# Jmy Junction-mediating and -regulatory protein in Mus musculus

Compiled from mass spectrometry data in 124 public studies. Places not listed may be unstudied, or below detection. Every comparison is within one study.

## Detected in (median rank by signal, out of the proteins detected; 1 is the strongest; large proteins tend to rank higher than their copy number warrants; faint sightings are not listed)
• MH22a cells: rank 870 of 6300 (1 study)
• lens fiber cells: rank 1400 of 2400 (1 study)
• retina: rank 2500 of 6500 (4 studies, 1500 to 3500)
• nucleus pulposus: rank 2000 of 4300 (1 study)
• paw skin: rank 2600 of 6900 (2 studies, 1300 to 4000)
• activated CD4+ T cells: rank 2300 of 4600 (2 studies, 2000 to 2500)
• reticulocytes: rank 1800 of 2700 (1 study)
• thalamus: rank 3200 of 8800 (1 study)
• heart left ventricle: rank 2500 of 5100 (1 study)
• pancreas: rank 3300 of 7900 (1 study)
• cortical astrocytes: rank 3000 of 6500 (1 study)
• brain: rank 3200 of 7100 (14 studies, middle half 2400 to 4400)
• testis: rank 3200 of 7200 (5 studies, 2700 to 4200)
• olfactory bulb: rank 2700 of 5200 (2 studies, 1800 to 3700)
• cerebral cortex: rank 3100 of 6500 (6 studies, 1400 to 3800)
• spinal cord stem cell cultures: rank 2900 of 4900 (1 study)
• cerebellum: rank 3300 of 6600 (5 studies, 2100 to 4500)
• spinal cord neural stem cells: rank 3000 of 5400 (1 study)
• striatum: rank 3500 of 7200 (4 studies, 2200 to 5200)
• NSC-34 cells: rank 3300 of 6300 (1 study)
• prefrontal cortex: rank 3400 of 6300 (2 studies, 2500 to 4200)
• heart: rank 2900 of 4700 (4 studies, 2000 to 5000)
• cardiac outflow tract: rank 3400 of 6200 (1 study)
• muscle stem cells: rank 3600 of 6900 (1 study)
• posterior presomitic mesoderm: rank 3800 of 7400 (1 study)
• nucleus accumbens: rank 3200 of 5400 (1 study)
• embryonic cerebral cortex: rank 3500 of 6200 (2 studies, 3200 to 3800)
• skeletal muscle: rank 3400 of 5900 (2 studies, 2200 to 4700)
• soleus muscle: rank 3200 of 4900 (2 studies, 3100 to 3200)
• anterior presomitic mesoderm: rank 3900 of 7500 (1 study)
• lung adenocarcinoma cells: rank 3400 of 5500 (1 study)
• spermatocytes: rank 3800 of 7000 (1 study)
• cortical neurons (Mus musculus with West Nile virus): rank 3300 of 4800 (1 study)
• somites: rank 4100 of 7500 (1 study)
• cortical neurons: rank 3500 of 5500 (3 studies, 2800 to 3600)
• spermatogonia: rank 4100 of 7300 (1 study)
• hippocampus: rank 3900 of 6700 (9 studies, middle half 2400 to 4400)
• midbrain: rank 3400 of 5100 (1 study)
• fibroblasts: rank 4300 of 7900 (1 study)
• lung fibroblasts: rank 4200 of 7100 (1 study)
• gonadal adipose tissue: rank 4000 of 6400 (1 study)
• primary neurons: rank 4800 of 9200 (1 study)
• cancer-associated fibroblasts: rank 3700 of 5500 (1 study)
• round spermatids: rank 4200 of 7000 (1 study)
• hypothalamus: rank 4100 of 6600 (2 studies, 4100 to 4200)
• kidney: rank 5200 of 11000 (1 study)
• diaphragm: rank 4000 of 6100 (1 study)
• embryonic stem cells: rank 4400 of 7200 (1 study)
• ML-1 cells: rank 4400 of 7100 (1 study)
• sciatic nerve: rank 4400 of 7000 (3 studies, 4300 to 4600)
• ovary: rank 4700 of 7900 (1 study)
• N9 microglia: rank 4200 of 6300 (1 study)
• LM3 cells: rank 4000 of 5800 (1 study)
• thoracic aorta: rank 4700 of 7900 (1 study)
• NIH-3T3 cells: rank 4400 of 6800 (1 study)
• brain endothelial cells: rank 4500 of 7200 (1 study)
• tenocytes: rank 4300 of 6200 (1 study)
• visceral adipose tissue: rank 4400 of 6400 (2 studies, 2800 to 6100)
• dorsal root ganglion: rank 5200 of 8800 (2 studies, 4900 to 5600)
• forebrain: rank 4900 of 7600 (1 study)
• lung: rank 5300 of 8800 (4 studies, 3600 to 5900)
• spleen: rank 4600 of 6800 (2 studies, 4100 to 5200)
• BV-2 cells: rank 5200 of 8100 (1 study)
• glomeruli: rank 5800 of 9700 (1 study)
• MIN6 cells: rank 5400 of 8300 (1 study)
• embryonic fibroblasts: rank 5400 of 7700 (5 studies, 3900 to 6000)
• spinal cord macrophages: rank 5700 of 8400 (1 study)
• subcutaneous adipose tissue: rank 6000 of 8700 (1 study)

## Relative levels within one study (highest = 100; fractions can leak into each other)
• brain 100, liver 67, kidney 53
• paw skin 100, dorsal spinal cord 16, sciatic nerve 14, dorsal root ganglion 13

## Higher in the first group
• primary B cells from mouse lymph nodes, activated in culture; rapamycin vs no rapamycin, both with anti-IgM + anti-CD40 + IL-4: 4.4× (n=3)
• B cells purified from lymph nodes of adult C57BL/6 mice; anti-IgM + IL-4 (40 h) vs naive: quantified only in IgM + IL-4 (n=3)
• cytoplasmic fraction of bone marrow cells from INR leukemic mice co-cultured with bone marrow endothelial cells; Compound 27 Elovl1 inhibitor (5 days) vs vehicle: 1.7× (n=3)
• cultured mouse keratinocytes co-cultured with dermal fibroblasts; Foxn1 overexpression vs GFP control, both in normoxia: 5.5×
• cultured mouse keratinocytes co-cultured with dermal fibroblasts; Foxn1 overexpression vs GFP control, both in hypoxia: 7.3×
• cytoplasmic fraction of livers from 3-month-old C57BL/6 mice; hepatocyte-specific Atg7 knockout vs control: 3.1×
• neocortex lysate of CD-1 mice; E15.5 vs E14: 1.9× (n=3)
• pancreatic islets of female mice; beta-cell Vps41 knockout vs floxed control: 4.7× (n=3)
• sorted male germ cells from mouse testis; round spermatids vs late diplotene spermatocytes: 2× (n=3)
• testis of 21-month-old male C57BL/6J mice; young plasma sEV injection vs PBS injection: 1.4× (n=4)

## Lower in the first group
• heart tissue of mice; heterozygous Chchd10 mutant knock-in vs wild type: 2.1× (n=4)
• pancreas of mice; cerulein-induced acute pancreatitis vs sham: 1.8× (n=6)
• right ventricle of mice; Pkp2 conditional knockout vs control: 1.4× (n=5)
• spleen of C57BL/6J mice; 4 weeks vs 1 week of age: 2× (n=10)
• testes of adult mice; Mov10l1 conditional knockout vs littermate control: 2.1× (n=5)

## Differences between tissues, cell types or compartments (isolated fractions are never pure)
• Mus musculus; kidney vs brain: 1.9× lower (n=2)
• Mus musculus; liver vs brain: 1.5× lower (n=2)

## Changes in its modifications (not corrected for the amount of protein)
• S108 phosphorylation (Q9QXM1): ULK1/ULK2 double knockout mouse embryonic fibroblasts; HBSS starvation (1 h) vs fed DMEM, in ULK1-re-expressing cells: 1.5× lower (n=5)
• S108 phosphorylation (Q9QXM1): cultured hippocampal neurons from mouse embryos (DIV21); high KCl (56 mM, 5 min) vs low KCl (5.6 mM, 5 min): 2.3× lower (n=4)
• S108 phosphorylation (Q9QXM1): quiescent primary lung fibroblasts from mice, grown to confluence in culture; 450 mOsm/l medium vs 350 mOsm/l control, both at 37 °C: 1.4× lower (n=2)
• S108 phosphorylation (Q9QXM1): muscle bundles of mice; compound 258 (2 h) vs vehicle (2 h): 1.6× lower (n=5)
• S108 phosphorylation (Q9QXM1): mouse NIH3T3 cell clones stably expressing human Erk1; day 3 vs day 1 after plating, Erk1 R84H: 2.4× lower (n=3)
• S130 phosphorylation (Q9QXM1): mouse embryonic stem cells (E14TG2a) differentiated towards epiblast-like cells; 72 h of epiblast-like cell induction vs untreated: 2.3× lower (n=4)
• S130 phosphorylation (Q9QXM1): quiescent primary lung fibroblasts from mice, grown to confluence in culture; 32 °C vs 37 °C, both in 350 mOsm/l medium: 1.6× lower (n=2)
• S134 phosphorylation (Q9QXM1): mouse Ba/F3 pro-B cells expressing JAK2; JAK2 V617F vs wild-type JAK2, both untreated: quantified only in V617F untreated (n=4)
• S134 phosphorylation (Q9QXM1): mouse embryonic stem cells (E14TG2a) differentiated towards epiblast-like cells; 72 h of epiblast-like cell induction vs untreated: 2.3× lower (n=4)
• S134 phosphorylation (Q9QXM1): cultured hippocampal neurons from mouse embryos (DIV21); high KCl (56 mM, 5 min) vs low KCl (5.6 mM, 5 min): 1.4× lower (n=4)
• S58 phosphorylation (Q9QXM1): ULK1/ULK2 double knockout mouse embryonic fibroblasts; HBSS starvation (1 h) vs fed DMEM, in ULK1-re-expressing cells: 3.2× lower (n=5)
• S58 phosphorylation (Q9QXM1): Erk1-knockout, Erk2-null mouse embryonic stem cells expressing analogue-sensitive Erk2 Q103A and inducible cRAF-ErT2; 1-NM-PP1 vs DMSO pretreatment, both with 4OHT induction: 2× lower (n=3)
• S58 phosphorylation (Q9QXM1): liver of mice; long-acting glucagon analogue vs vehicle, chow diet: 5.6× higher (n=4)
• S58 phosphorylation (Q9QXM1): liver of mice; long-acting glucagon analogue vs vehicle, wild type on high-fat diet: 4.4× higher (n=4)
• S701 phosphorylation (Q9QXM1): ULK1/ULK2 double knockout mouse embryonic fibroblasts; HBSS starvation (1 h) vs fed DMEM, in ULK1-re-expressing cells: 1.6× lower (n=5)
• S701 phosphorylation (Q9QXM1): left ventricle tissue of adult mice; enalapril and metoprolol vs saline, in sham-operated mice: 2.2× lower (n=6)
• S704 phosphorylation (Q9QXM1): mouse Ba/F3 pro-B cells expressing JAK2; JAK2 V617F vs wild-type JAK2, both untreated: 2.5× higher (n=4)
• S704 phosphorylation (Q9QXM1): mouse Ba/F3 pro-B cells expressing JAK2; ruxolitinib and EPO vs EPO alone, wild-type JAK2: 3.9× higher (n=4)
• S94 phosphorylation (Q9QXM1): quiescent primary lung fibroblasts from mice, grown to confluence in culture; 32 °C vs 37 °C, both in 350 mOsm/l medium: 1.4× lower (n=2)